**Probable CDP-diacylglycerol pyrophosphatase (cdh), Mycobacterium tuberculosis**

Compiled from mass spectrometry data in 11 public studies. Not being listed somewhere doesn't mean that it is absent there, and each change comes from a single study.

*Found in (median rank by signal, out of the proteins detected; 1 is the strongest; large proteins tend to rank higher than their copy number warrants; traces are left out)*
- cultured cells | no. 500 of 2100 (10 studies, middle half 300 to 970)

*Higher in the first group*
- corramycin (0.125x MIC, 5 d) vs DMSO [Mycobacterium tuberculosis H37Ra cells grown in 7H9 medium with OADC]: 1.6× (n=4)
- acid stress pH 4.5 vs pH 6.5 [cell lysate of Mycobacterium tuberculosis clinical isolate S169 cultures]: 1.7× (n=3)

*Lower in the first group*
- acid stress pH 4.5 vs pH 6.5 [culture filtrate of Mycobacterium tuberculosis clinical isolate S169 cultures]: 1.8× (n=3)